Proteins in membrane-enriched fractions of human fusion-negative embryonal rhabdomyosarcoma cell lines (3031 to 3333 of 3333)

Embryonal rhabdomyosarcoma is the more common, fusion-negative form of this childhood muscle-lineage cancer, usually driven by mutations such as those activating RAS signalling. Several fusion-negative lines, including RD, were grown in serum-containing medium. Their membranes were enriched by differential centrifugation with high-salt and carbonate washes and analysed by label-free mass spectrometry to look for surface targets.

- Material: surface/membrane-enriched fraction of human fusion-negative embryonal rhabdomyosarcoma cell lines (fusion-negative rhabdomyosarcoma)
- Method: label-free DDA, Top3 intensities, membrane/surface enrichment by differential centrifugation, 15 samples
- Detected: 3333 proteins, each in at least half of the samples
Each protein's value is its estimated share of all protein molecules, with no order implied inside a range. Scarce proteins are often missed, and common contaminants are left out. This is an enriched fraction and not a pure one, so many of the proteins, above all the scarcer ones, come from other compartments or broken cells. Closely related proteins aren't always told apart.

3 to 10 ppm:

- ABHD17A
- ADAM19
- AGPAT2
- AHCTF1
- ALDH7A1
- ALKBH5
- ARL10
- ARL5B
- ATIC
- B4GALNT1
- BACC1
- BLOC1S3
- BROX
- CAMK2G
- CCNB1
- CCNYL1
- CDKN2AIP
- CETN2
- CHRAC1
- CMTM3
- CNOT8
- COLGALT1
- COX7A2L
- COX7C
- CPVL
- CTDP1
- DCAF13
- DCAF16
- DDX49
- DECR2
- DGKZ
- DICER1
- DOLPP1
- DPF2
- DUS3L
- ELP1
- EMP3
- ENY2
- ERAL1
- ETFA
- FAM3A
- FKBP1A
- FNBP4
- GALNT10
- GGT7
- GNG10
- GPC2
- GRB2
- HCCS
- HEXB
- ILKAP
- IRGQ
- ISLR
- KRI1
- KXD1
- LAPTM4B
- LIMD2
- LOXL3
- MAEA
- MAP2
- MAP2K7
- MDN1
- MED24
- MMP24OS
- MRPL22
- MRPL39
- MRPS24
- MTCL2
- MTFR1L
- MTMR6
- MVB12B
- NARS1
- NCBP2
- NEK7
- NELFB
- NT5DC2
- NUP54
- NXT1
- PAFAH1B3
- PCYOX1L
- PEBP1
- PMVK
- PRDX3
- PSMF1
- PTP4A1
- PTPMT1
- RAI14
- RALGPS2
- RBM12B
- RICTOR
- SARS1
- SCPEP1
- SDHC
- SEC11C
- SERINC3
- SGTA
- SH3GLB2
- SIX1
- SLC23A2
- SLC25A32
- SLC25A40
- SLC39A10
- SLC66A1
- SQLE
- STAM2
- TAF10
- TAMM41
- TBC1D7
- TIMM8A
- TMEM120A
- TMEM41B
- TMEM64
- TRPM4
- TSPAN7
- TTC28
- UBE3C
- UGDH
- UQCC2
- ZC3H15
- ZGPAT

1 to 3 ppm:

- ADISSP
- AK6
- AKR7A2
- ALG8
- ANPEP
- APOBEC3C
- ARF5
- ARL14EP
- ARL6IP6
- ARMC8
- ARPC5
- ARPC5L
- ATP5F1D
- BID
- CACNG6
- CAPN7
- CCDC137
- CDV3
- CHMP1B
- CIAO2A
- COA1
- COA7
- COG4
- COQ6
- CRYAB
- CTSC
- DDA1
- DENND4C
- DHRSX
- DNAJC1
- DNMT1
- DOCK11
- EED
- ELFN1
- ESF1
- FBXO10
- FLRT2
- FRS2
- GABARAPL2
- GALNT4
- GCC2
- GFER
- GGH
- GLB1
- GLYR1
- GNL3L
- GPN3
- GPSM1
- GTF2A1
- HAT1
- HEATR5B
- HERC5
- IFT27
- IGFBP2
- ISG20L2
- LSM1
- LSM6
- MAP2K2
- MAPKAP1
- MED10
- MED11
- MED16
- MED17
- MED4
- METAP1
- MLLT11
- MON2
- MOSPD2
- MPG
- MRFAP1
- MRGBP
- MRPL2
- MRPL21
- MRPL38
- MRPL44
- MRPL57
- MRPS10
- MRPS27
- MTARC2
- MTHFD1L
- MYDGF
- MYMX
- NABP2
- NCOA1
- NOL11
- NOP10
- NPR2
- NRF1
- NUP85
- NXN
- PARL
- PDLIM4
- PEX2
- PEX3
- PFAS
- PHLDA3
- PIMREG
- PLCD3
- POLR1E
- POLR3A
- POLRMT
- PPP1R11
- PPP1R14B
- PPP5C
- PRDX5
- PRKD2
- PTK2
- PXMP4
- RAB15
- RAD23B
- RAMAC
- RCN2
- RHOQ
- RMDN1
- RNMT
- RPP25L
- SACS
- SAP130
- SAP30
- SGCE
- SHC1
- SLC25A17
- SLC25A29
- SLC37A4
- SLC66A2
- SLC9A1
- ST3GAL5
- ST6GALNAC4
- ST7
- STIM1
- TACC1
- TAGLN
- TARBP2
- TARS1
- TBRG4
- TCEA1
- TCF12
- TEAD2/TEAD1/TEAD4/…
- TIMM10B
- TMCC2
- TMEM134
- TMEM14C
- TMEM181
- TMEM223
- TMEM243
- TMEM248
- TNIK
- TRAPPC1
- TRAPPC4
- TRIM24
- TRIM27
- TRPT1
- TSEN15
- TUT4
- UBE2C
- UBE2V1
- UBXN8
- ULK3
- UQCRH
- UTP14A
- WDR7
- WIPI2
- ZC3H13
- ZC3H7B
- ZFP91
- ZNF316
- ZNF428
- ZNF687

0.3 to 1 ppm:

- CEND1
- CSTB
- CYCS
- DMAC2
- MED12
- MRPL53
- MTPN
- NDUFS5
- NDUFS6
- NUTF2
- P3H4
- SMAD5
- SNAP47
- SPC25
- TXNL4A